**ZNF589 – Zinc finger protein 589, Homo sapiens [Q86UQ0]**

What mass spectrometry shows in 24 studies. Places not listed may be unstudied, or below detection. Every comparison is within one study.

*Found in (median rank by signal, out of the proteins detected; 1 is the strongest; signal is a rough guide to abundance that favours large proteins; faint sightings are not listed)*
MO3.13 cells  no. 990 of 3200 (1 study)
hESC-derived organoids  no. 2300 of 7200 (1 study)
induced pluripotent stem cells  no. 4400 of 7700 (7 studies, 2700 to 6000)
embryonic stem cells  no. 4400 of 6900 (1 study)
germinal vesicle oocytes  no. 4100 of 6000 (1 study)
trophectoderm-like cells  no. 5000 of 8600 (1 study)
D283 Med cells  no. 5300 of 9600 (1 study)
HEK293T cells  no. 5200 of 7600 (1 study)
medulloblastoma  no. 5700 of 8200 (1 study)
medulloblastoma tumor  no. 5800 of 8300 (1 study)
embryoid bodies  no. 6300 of 9500 (1 study)
iPSC-derived cardiomyocytes  no. 6900 of 11000 (1 study)

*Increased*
human induced pluripotent stem cells 201B7 vs human dermal fibroblasts HDF1388 in culture | iPSC 201B7 vs parental dermal fibroblasts | quantified only in iPSC (n=3)

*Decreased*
10-week cortical organoids differentiated from human induced pluripotent stem cells vs human induced pluripotent stem cells (UCLiOO017-A-1 line) | cortical organoids (IDMA medium) vs undifferentiated iPSCs | quantified only in iPSC (n=3)
embryoid bodies differentiated from human hi12 iPSCs vs human hi12 induced pluripotent stem cells | embryoid bodies vs iPSCs | 1.9-fold (n=3)
embryoid bodies differentiated from human H9 embryonic stem cells vs human H9 embryonic stem cells | embryoid body differentiation vs undifferentiated stem cells | 1.8-fold (n=3)
embryoid bodies differentiated from human HS980 embryonic stem cells vs human HS980 embryonic stem cells | embryoid body differentiation vs undifferentiated stem cells | 1.6-fold (n=3)
human HEK293T cells | MLN4924 (2 µM, 24 h) vs DMSO | 1.7-fold (n=3)
human HEK293T cells | MLN4924 vs DMSO in complete medium | 1.9-fold (n=4)
human HEK293T cells | MG132 vs DMSO in cysteine-free medium | 3.1-fold (n=4)
induced hepatocytes differentiated from human iPSCs in culture vs human induced pluripotent stem cells | induced hepatocytes vs iPSCs, both control | quantified only in iPSC control (n=5)
human hiPSC-derived Ngn2-induced neurons vs human hiPSCs | Ngn2-induced neurons (18 days) vs hiPSCs | 66-fold (n=2)
human iPSC-derived cells carrying doxycycline-inducible NGN2, cultured feeder-free | day 7 of neuronal induction vs undifferentiated iPSCs | quantified only in iPSC (n=3)
human induced pluripotent stem cells differentiated into keratinocytes in culture | day 17 of differentiation vs day 0 | 3.3-fold (n=5)
human KOLF2.1J iPSCs differentiated into neurons in culture | day 3 of neuronal differentiation vs undifferentiated iPSCs | 2.7-fold (n=5)
human KOLF2.1J iPSCs differentiated into neurons in culture | day 7 of neuronal differentiation vs undifferentiated iPSCs | 8.3-fold (n=5)
human KOLF2.1J iPSCs differentiated into neurons in culture | day 10 of neuronal differentiation vs undifferentiated iPSCs | quantified only in day 0 (n=5)
human KOLF2.1J iPSCs differentiated into neurons in culture | day 14 of neuronal differentiation vs undifferentiated iPSCs | 9.1-fold (n=5)
human KOLF2.1J iPSCs differentiated into neurons in culture | day 21 of neuronal differentiation vs undifferentiated iPSCs | 13-fold (n=5)
human naive pluripotent stem cells differentiated in 2D culture toward trophectoderm | 2% DMSO vs N2B27 medium without DMSO | 2.6-fold

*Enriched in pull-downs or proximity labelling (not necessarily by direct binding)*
anti-GFP pull-downs from human HEK293 cells | GFP-NRBP1 pull-down vs wild-type cells (no GFP), untreated | 2.1-fold (n=5, technical repeats)
anti-GFP pull-downs from human HEK293 cells | GFP-NRBP1 pull-down vs wild-type cells (no GFP), both treated with 0.5 M sorbitol for 30 min | 2.6-fold (n=5, technical repeats)
anti-GFP pull-downs from human HEK293T cells transiently expressing GFP-fusion proteins | GFP-TRIB3 pull-down vs GFP alone | 13-fold (n=3)
anti-GFP pull-downs from human HEK293T cells transiently expressing GFP-fusion proteins | GFP-TRIB3 N-terminal deletion pull-down vs GFP alone | 39-fold (n=3)
anti-GFP pull-downs from human HEK293T cells transiently expressing GFP-fusion proteins | GFP-TRIB3 C-terminal deletion pull-down vs GFP alone | 12-fold (n=3)

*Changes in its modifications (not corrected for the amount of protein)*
S190 phosphorylation (Q86UQ0): human pluripotent stem cells differentiating into cerebral organoids | 4 days vs 0 min of differentiation | 1.5-fold lower (n=4)
S190 phosphorylation (Q86UQ0): human pluripotent stem cells differentiating into cerebral organoids | 8 days vs 0 min of differentiation | 1.8-fold lower (n=4)